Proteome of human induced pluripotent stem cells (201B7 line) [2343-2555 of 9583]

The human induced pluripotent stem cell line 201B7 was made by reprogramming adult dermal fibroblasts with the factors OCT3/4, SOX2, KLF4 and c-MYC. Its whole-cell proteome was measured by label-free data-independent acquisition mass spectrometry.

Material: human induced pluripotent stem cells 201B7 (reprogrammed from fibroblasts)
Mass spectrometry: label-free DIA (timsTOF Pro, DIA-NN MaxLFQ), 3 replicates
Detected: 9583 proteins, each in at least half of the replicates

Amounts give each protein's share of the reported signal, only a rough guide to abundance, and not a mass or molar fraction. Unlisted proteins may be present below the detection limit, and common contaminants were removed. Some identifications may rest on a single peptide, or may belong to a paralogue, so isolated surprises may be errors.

2343. PGM2 Phosphopentomutase [Q96G03]	83 ppm
2344. KIFC1 Kinesin-like protein KIFC1 [Q9BW19]	82 ppm
2345. CORO7 Coronin-7 [P57737]	82 ppm
2346. ZNHIT3 Zinc finger HIT domain-containing protein 3 [Q15649]	82 ppm
2347. TEP1 Telomerase protein component 1 [Q99973]	82 ppm
2348. MRPS18A Large ribosomal subunit protein mL66 [Q9NVS2]	82 ppm
2349. YTHDC1 YTH domain-containing protein 1 [Q96MU7]	82 ppm
2350. PHAX Phosphorylated adapter RNA export protein [Q9H814]	82 ppm
2351. GABARAPL2 Gamma-aminobutyric acid receptor-associated protein-like 2 [P60520]	82 ppm
2352. OSBP Oxysterol-binding protein 1 [P22059]	82 ppm
2353. NDUFS7 NADH dehydrogenase [ubiquinone] iron-sulfur protein 7, mitochondrial [O75251]	82 ppm
2354. SLX9 Ribosome biogenesis protein SLX9 homolog [Q9NSI2]	82 ppm
2355. DHX58 ATP-dependent RNA helicase DHX58 [Q96C10]	82 ppm
2356. MFN1 Mitofusin-1 [Q8IWA4]	82 ppm
2357. KNOP1 Lysine-rich nucleolar protein 1 [Q1ED39]	82 ppm
2358. ALG2 Alpha-1,3/1,6-mannosyltransferase ALG2 [Q9H553]	82 ppm
2359. TRAPPC11 Trafficking protein particle complex subunit 11 [Q7Z392]	82 ppm
2360. ZC3H13 Zinc finger CCCH domain-containing protein 13 [Q5T200]	82 ppm
2361. ADI1 Acireductone dioxygenase [Q9BV57]	81 ppm
2362. SPTLC1 Serine palmitoyltransferase 1 [O15269]	81 ppm
2363. PHF3 PHD finger protein 3 [Q92576]	81 ppm
2364. ORC5 Origin recognition complex subunit 5 [O43913]	81 ppm
2365. PELO Protein pelota homolog [Q9BRX2]	81 ppm
2366. ATP6V1F V-type proton ATPase subunit F [Q16864]	81 ppm
2367. IFT27 Intraflagellar transport protein 27 homolog [Q9BW83]	81 ppm
2368. CDK4 Cyclin-dependent kinase 4 [P11802]	81 ppm
2369. ABHD10 Palmitoyl-protein thioesterase ABHD10, mitochondrial [Q9NUJ1]	81 ppm
2370. CAB39L Calcium-binding protein 39-like [Q9H9S4]	81 ppm
2371. ELOVL5 Very long chain fatty acid elongase 5 [Q9NYP7]	81 ppm
2372. GSTZ1 Maleylacetoacetate isomerase [O43708]	81 ppm
2373. MYO6 Unconventional myosin-VI [Q9UM54]	81 ppm
2374. PEA15 Astrocytic phosphoprotein PEA-15 [Q15121]	81 ppm
2375. UTP6 U3 small nucleolar RNA-associated protein 6 homolog [Q9NYH9]	81 ppm
2376. UBE2H Ubiquitin-conjugating enzyme E2 H [P62256]	81 ppm
2377. MRPL23 Large ribosomal subunit protein uL23m [Q16540]	81 ppm
2378. RBM12B RNA-binding protein 12B [Q8IXT5]	81 ppm
2379. MYDGF Myeloid-derived growth factor [Q969H8]	81 ppm
2380. LCK Tyrosine-protein kinase Lck [P06239]	81 ppm
2381. HIKESHI Protein Hikeshi [Q53FT3]	81 ppm
2382. UBL5 Ubiquitin-like protein 5 [Q9BZL1]	81 ppm
2383. UBE2Q1 Ubiquitin-conjugating enzyme E2 Q1 [Q7Z7E8]	81 ppm
2384. HSD17B8 (3R)-3-hydroxyacyl-CoA dehydrogenase [Q92506]	81 ppm
2385. EPHA1 Ephrin type-A receptor 1 [P21709]	81 ppm
2386. SCRN1 Secernin-1 [Q12765]	81 ppm
2387. UBQLN1 Ubiquilin-1 [Q9UMX0]	80 ppm
2388. CENPU Centromere protein U [Q71F23]	80 ppm
2389. PSME4 Proteasome activator complex subunit 4 [Q14997]	80 ppm
2390. CSNK2A2 Casein kinase II subunit alpha' [P19784]	80 ppm
2391. RRP7A Ribosomal RNA-processing protein 7 homolog A [Q9Y3A4]	80 ppm
2392. ZNF292 Zinc finger protein 292 [O60281]	80 ppm
2393. NIBAN2 Protein Niban 2 [Q96TA1]	80 ppm
2394. TIMM8A Mitochondrial import inner membrane translocase subunit Tim8 A [O60220]	80 ppm
2395. HMBS Porphobilinogen deaminase [P08397]	80 ppm
2396. SIN3A Paired amphipathic helix protein Sin3a [Q96ST3]	80 ppm
2397. UBE2R2 Ubiquitin-conjugating enzyme E2 R2 [Q712K3]	80 ppm
2398. FLNC Filamin-C [Q14315]	80 ppm
2399. LARS2 Leucine--tRNA ligase, mitochondrial [Q15031]	80 ppm
2400. ATL3 Atlastin-3 [Q6DD88]	80 ppm
2401. XPO4 Exportin-4 [Q9C0E2]	80 ppm
2402. FNBP1L Formin-binding protein 1-like [Q5T0N5]	80 ppm
2403. PNKP Bifunctional polynucleotide phosphatase/kinase [Q96T60]	80 ppm
2404. TRAPPC4 Trafficking protein particle complex subunit 4 [Q9Y296]	80 ppm
2405. DCK Deoxycytidine kinase [P27707]	80 ppm
2406. ARID2 AT-rich interactive domain-containing protein 2 [Q68CP9]	80 ppm
2407. SEC22B Vesicle-trafficking protein SEC22b [O75396]	80 ppm
2408. GNG4 Guanine nucleotide-binding protein G(I)/G(S)/G(O) subunit gamma-4 [P50150]	80 ppm
2409. NME3 Nucleoside diphosphate kinase 3 [Q13232]	80 ppm
2410. LAD1 Ladinin-1 [O00515]	80 ppm
2411. TARBP2 RISC-loading complex subunit TARBP2 [Q15633]	80 ppm
2412. NDUFV1 NADH dehydrogenase [ubiquinone] flavoprotein 1, mitochondrial [P49821]	79 ppm
2413. CRNKL1 Crooked neck-like protein 1 [Q9BZJ0]	79 ppm
2414. CERS2 Ceramide synthase 2 [Q96G23]	79 ppm
2415. TMEM126A Transmembrane protein 126A [Q9H061]	79 ppm
2416. TMEM205 Transmembrane protein 205 [Q6UW68]	79 ppm
2417. MOV10 Helicase MOV-10 [Q9HCE1]	79 ppm
2418. SERPINB6 Serpin B6 [P35237]	79 ppm
2419. TP53I3 Quinone oxidoreductase PIG3 [Q53FA7]	79 ppm
2420. CAMSAP3 Calmodulin-regulated spectrin-associated protein 3 [Q9P1Y5]	79 ppm
2421. ANAPC1 Anaphase-promoting complex subunit 1 [Q9H1A4]	79 ppm
2422. DNAJB6 DnaJ homolog subfamily B member 6 [O75190]	79 ppm
2423. MRPL4 Large ribosomal subunit protein uL4m [Q9BYD3]	79 ppm
2424. C12orf57 Protein C10 [Q99622]	79 ppm
2425. QSER1 Glutamine and serine-rich protein 1 [Q2KHR3]	79 ppm
2426. PKP4 Plakophilin-4 [Q99569]	79 ppm
2427. GOLGA2 Golgin subfamily A member 2 [Q08379]	79 ppm
2428. LMNA Prelamin-A/C [P02545]	79 ppm
2429. DNM1 Dynamin-1 [Q05193]	79 ppm
2430. ARHGAP17 Rho GTPase-activating protein 17 [Q68EM7]	79 ppm
2431. MAN2B1 Lysosomal alpha-mannosidase [O00754]	79 ppm
2432. DNAJA3 DnaJ homolog subfamily A member 3, mitochondrial [Q96EY1]	79 ppm
2433. PSMD9 26S proteasome non-ATPase regulatory subunit 9 [O00233]	79 ppm
2434. KIF4A Chromosome-associated kinesin KIF4A [O95239]	78 ppm
2435. STRN4 Striatin-4 [Q9NRL3]	78 ppm
2436. GOLPH3L Golgi phosphoprotein 3-like [Q9H4A5]	78 ppm
2437. EXOSC3 Exosome complex component RRP40 [Q9NQT5]	78 ppm
2438. PDE6D Retinal rod rhodopsin-sensitive cGMP 3',5'-cyclic phosphodiesterase subunit delta [O43924]	78 ppm
2439. LSM1 U6 snRNA-associated Sm-like protein LSm1 [O15116]	78 ppm
2440. CHEK2 Serine/threonine-protein kinase Chk2 [O96017]	78 ppm
2441. STX5 Syntaxin-5 [Q13190]	78 ppm
2442. SMARCAD1 SWI/SNF-related matrix-associated actin-dependent regulator of chromatin subfamily A containing DEAD/H box 1 [Q9H4L7]	78 ppm
2443. LEMD3 Inner nuclear membrane protein Man1 [Q9Y2U8]	78 ppm
2444. RNF126 E3 ubiquitin-protein ligase RNF126 [Q9BV68]	78 ppm
2445. PTPMT1 Phosphatidylglycerophosphatase and protein-tyrosine phosphatase 1 [Q8WUK0]	78 ppm
2446. FIS1 Mitochondrial fission 1 protein [Q9Y3D6]	78 ppm
2447. POLA2 DNA polymerase alpha subunit B [Q14181]	78 ppm
2448. LETM1 Mitochondrial proton/calcium exchanger protein [O95202]	78 ppm
2449. CHTF18 Chromosome transmission fidelity protein 18 homolog [Q8WVB6]	78 ppm
2450. SEPTIN8 Septin-8 [Q92599]	78 ppm
2451. SCPEP1 Retinoid-inducible serine carboxypeptidase [Q9HB40]	78 ppm
2452. UBR5 E3 ubiquitin-protein ligase UBR5 [O95071]	78 ppm
2453. PLBD2 Putative phospholipase B-like 2 [Q8NHP8]	78 ppm
2454. SLC39A10 Zinc transporter ZIP10 [Q9ULF5]	77 ppm
2455. CGGBP1 CGG triplet repeat-binding protein 1 [Q9UFW8]	77 ppm
2456. FAM136A Protein FAM136A [Q96C01]	77 ppm
2457. GIT1 ARF GTPase-activating protein GIT1 [Q9Y2X7]	77 ppm
2458. UFSP2 Ufm1-specific protease 2 [Q9NUQ7]	77 ppm
2459. POLR2J DNA-directed RNA polymerase II subunit RPB11-a [P52435]	77 ppm
2460. NSMCE4A Non-structural maintenance of chromosomes element 4 homolog A [Q9NXX6]	77 ppm
2461. ALDH3A2 Aldehyde dehydrogenase family 3 member A2 [P51648]	77 ppm
2462. DHX57 Putative ATP-dependent RNA helicase DHX57 [Q6P158]	77 ppm
2463. WDR48 WD repeat-containing protein 48 [Q8TAF3]	77 ppm
2464. TOMM6 Mitochondrial import receptor subunit TOM6 homolog [Q96B49]	77 ppm
2465. CWC22 Pre-mRNA-splicing factor CWC22 homolog [Q9HCG8]	77 ppm
2466. QTRT2 Queuine tRNA-ribosyltransferase accessory subunit 2 [Q9H974]	77 ppm
2467. DFFA DNA fragmentation factor subunit alpha [O00273]	77 ppm
2468. FOXRED1 FAD-dependent oxidoreductase domain-containing protein 1 [Q96CU9]	77 ppm
2469. EMC6 ER membrane protein complex subunit 6 [Q9BV81]	77 ppm
2470. MAP2K4 Dual specificity mitogen-activated protein kinase kinase 4 [P45985]	77 ppm
2471. KBTBD4 Kelch repeat and BTB domain-containing protein 4 [Q9NVX7]	77 ppm
2472. GNG10 Guanine nucleotide-binding protein G(I)/G(S)/G(O) subunit gamma-10 [P50151]	77 ppm
2473. GALNT1 Polypeptide N-acetylgalactosaminyltransferase 1 [Q10472]	77 ppm
2474. DDX41 Probable ATP-dependent RNA helicase DDX41 [Q9UJV9]	77 ppm
2475. SNCG Gamma-synuclein [O76070]	77 ppm
2476. RHPN2 Rhophilin-2 [Q8IUC4]	77 ppm
2477. PPP4R3A Serine/threonine-protein phosphatase 4 regulatory subunit 3A [Q6IN85]	77 ppm
2478. ITGB7 Integrin beta-7 [P26010]	77 ppm, found in 2 of 3
2479. ABCB7 Iron-sulfur clusters transporter ABCB7, mitochondrial [O75027]	77 ppm
2480. CGN Cingulin [Q9P2M7]	77 ppm
2481. GHITM Growth hormone-inducible transmembrane protein [Q9H3K2]	77 ppm
2482. DSCC1 Sister chromatid cohesion protein DCC1 [Q9BVC3]	77 ppm
2483. RRAGA Ras-related GTP-binding protein A [Q7L523]	76 ppm
2484. EPS15L1 Epidermal growth factor receptor substrate 15-like 1 [Q9UBC2]	76 ppm
2485. TMEM41B Transmembrane protein 41B [Q5BJD5]	76 ppm
2486. ERCC2 General transcription and DNA repair factor IIH helicase subunit XPD [P18074]	76 ppm
2487. CXCL12 Stromal cell-derived factor 1 [P48061]	76 ppm
2488. CSRP1 Cysteine and glycine-rich protein 1 [P21291]	76 ppm
2489. CAB39 Calcium-binding protein 39 [Q9Y376]	76 ppm
2490. DCAF13 DDB1- and CUL4-associated factor 13 [Q9NV06]	76 ppm
2491. SAP30 Histone deacetylase complex subunit SAP30 [O75446]	76 ppm
2492. PDE12 2',5'-phosphodiesterase 12 [Q6L8Q7]	76 ppm
2493. MRPL28 Large ribosomal subunit protein bL28m [Q13084]	76 ppm
2494. UPF2 Regulator of nonsense transcripts 2 [Q9HAU5]	76 ppm
2495. PPP1R7 Protein phosphatase 1 regulatory subunit 7 [Q15435]	76 ppm
2496. TARS2 Threonine--tRNA ligase, mitochondrial [Q9BW92]	76 ppm
2497. ZFR Zinc finger RNA-binding protein [Q96KR1]	76 ppm
2498. PDZD11 PDZ domain-containing protein 11 [Q5EBL8]	76 ppm
2499. NXF1 Nuclear RNA export factor 1 [Q9UBU9]	76 ppm
2500. POLR1C DNA-directed RNA polymerases I and III subunit RPAC1 [O15160]	76 ppm
2501. POLR1G DNA-directed RNA polymerase I subunit RPA34 [O15446]	76 ppm
2502. SCLY Selenocysteine lyase [Q96I15]	76 ppm
2503. DHX29 ATP-dependent RNA helicase DHX29 [Q7Z478]	76 ppm
2504. VKORC1L1 Vitamin K epoxide reductase complex subunit 1-like protein 1 [Q8N0U8]	76 ppm
2505. RRAS2 Ras-related protein R-Ras2 [P62070]	76 ppm
2506. RAB3GAP1 Rab3 GTPase-activating protein catalytic subunit [Q15042]	76 ppm
2507. NAA35 N-alpha-acetyltransferase 35, NatC auxiliary subunit [Q5VZE5]	76 ppm
2508. MEPCE 7SK snRNA methylphosphate capping enzyme [Q7L2J0]	76 ppm
2509. DCUN1D5 DCN1-like protein 5 [Q9BTE7]	76 ppm
2510. SNX1 Sorting nexin-1 [Q13596]	76 ppm
2511. LTV1 Protein LTV1 homolog [Q96GA3]	76 ppm
2512. FZD7 Frizzled-7 [O75084]	76 ppm
2513. DCTN4 Dynactin subunit 4 [Q9UJW0]	75 ppm
2514. CUSTOS Protein CUSTOS [Q96C57]	75 ppm
2515. NUCKS1 Nuclear ubiquitous casein and cyclin-dependent kinase substrate 1 [Q9H1E3]	75 ppm
2516. ARMC6 Armadillo repeat-containing protein 6 [Q6NXE6]	75 ppm
2517. SCAMP3 Secretory carrier-associated membrane protein 3 [O14828]	75 ppm
2518. POLR3F DNA-directed RNA polymerase III subunit RPC6 [Q9H1D9]	75 ppm
2519. EMC2 ER membrane protein complex subunit 2 [Q15006]	75 ppm
2520. CHD1 Chromodomain-helicase-DNA-binding protein 1 [O14646]	75 ppm
2521. LENG8 Leukocyte receptor cluster member 8 [Q96PV6]	75 ppm
2522. DNAJC10 DnaJ homolog subfamily C member 10 [Q8IXB1]	75 ppm
2523. SPPL2A Signal peptide peptidase-like 2A [Q8TCT8]	75 ppm
2524. RBM22 Pre-mRNA-splicing factor RBM22 [Q9NW64]	75 ppm
2525. SMIM20 Small integral membrane protein 20 [Q8N5G0]	75 ppm
2526. SPNS1 Protein spinster homolog 1 [Q9H2V7]	75 ppm
2527. SCAF8 SR-related and CTD-associated factor 8 [Q9UPN6]	75 ppm
2528. STX8 Syntaxin-8 [Q9UNK0]	75 ppm
2529. ERO1A ERO1-like protein alpha [Q96HE7]	75 ppm
2530. NIP7 60S ribosome subunit biogenesis protein NIP7 homolog [Q9Y221]	75 ppm
2531. TOMM22 Mitochondrial import receptor subunit TOM22 homolog [Q9NS69]	75 ppm
2532. CRTAP Cartilage-associated protein [O75718]	75 ppm
2533. TERF1 Telomeric repeat-binding factor 1 [P54274]	75 ppm
2534. NUDT16 U8 snoRNA-decapping enzyme [Q96DE0]	75 ppm
2535. LLPH Protein LLP homolog [Q9BRT6]	75 ppm
2536. NAGA Alpha-N-acetylgalactosaminidase [P17050]	75 ppm
2537. TSNAX Translin-associated protein X [Q99598]	75 ppm
2538. GFM1 Elongation factor G, mitochondrial [Q96RP9]	74 ppm
2539. SHMT1 Serine hydroxymethyltransferase, cytosolic [P34896]	74 ppm
2540. BCKDHB 2-oxoisovalerate dehydrogenase subunit beta, mitochondrial [P21953]	74 ppm
2541. CETN2 Centrin-2 [P41208]	74 ppm
2542. UBE2Z Ubiquitin-conjugating enzyme E2 Z [Q9H832]	74 ppm
2543. FDXR NADPH:adrenodoxin oxidoreductase, mitochondrial [P22570]	74 ppm
2544. SETD3 Actin-histidine N-methyltransferase [Q86TU7]	74 ppm
2545. ALG1 Chitobiosyldiphosphodolichol beta-mannosyltransferase [Q9BT22]	74 ppm
2546. CFAP298 Cilia- and flagella-associated protein 298 [P57076]	74 ppm
2547. URB1 Nucleolar pre-ribosomal-associated protein 1 [O60287]	74 ppm
2548. MRPL54 Large ribosomal subunit protein mL54 [Q6P161]	74 ppm
2549. KCT2 Keratinocyte-associated transmembrane protein 2 [Q8NC54]	74 ppm
2550. ERI3 ERI1 exoribonuclease 3 [O43414]	74 ppm
2551. SIRT1 NAD-dependent protein deacetylase sirtuin-1 [Q96EB6]	74 ppm
2552. RNASEH2A Ribonuclease H2 subunit A [O75792]	74 ppm
2553. CTDSPL2 CTD small phosphatase-like protein 2 [Q05D32]	74 ppm
2554. CIP2A Protein CIP2A [Q8TCG1]	74 ppm
2555. TST Thiosulfate sulfurtransferase [Q16762]	74 ppm